# rpsD – Small ribosomal subunit protein uS4 in Akkermansia muciniphila [B2UNG3]

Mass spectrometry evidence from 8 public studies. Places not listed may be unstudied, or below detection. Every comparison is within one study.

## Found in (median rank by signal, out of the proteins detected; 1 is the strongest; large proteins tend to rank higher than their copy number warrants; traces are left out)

• cultured cells [no. 34 of 1400 (6 studies, 16 to 290)]
• feces (Mus musculus with Bacteroides caecimuris with Akkermansia muciniphila) [no. 730 of 3900 (1 study)]

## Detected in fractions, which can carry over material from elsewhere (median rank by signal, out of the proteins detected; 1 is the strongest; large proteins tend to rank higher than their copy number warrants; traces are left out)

• cultured cells, extracellular vesicles [no. 53 of 1400 (2 studies, 52 to 54)]
• cultured cells, EV-free supernatant [no. 260 of 1000 (1 study)]

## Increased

• added Akkermansia muciniphila vs Bacteroides caecimuris alone, in control mice [feces of gnotobiotic mice colonized with Bacteroides caecimuris]: quantified only in wild type, +Akkermansia (n=6)
• added Akkermansia muciniphila vs Bacteroides caecimuris alone, in Hsp60-deleted mice [feces of gnotobiotic mice colonized with Bacteroides caecimuris]: quantified only in Hsp60 deletion, +Akkermansia (n=6)

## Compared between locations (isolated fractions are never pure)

• extracellular vesicles vs EV-free supernatant [secreted fractions of Akkermansia muciniphila culture medium]: 2.1x higher (n=3)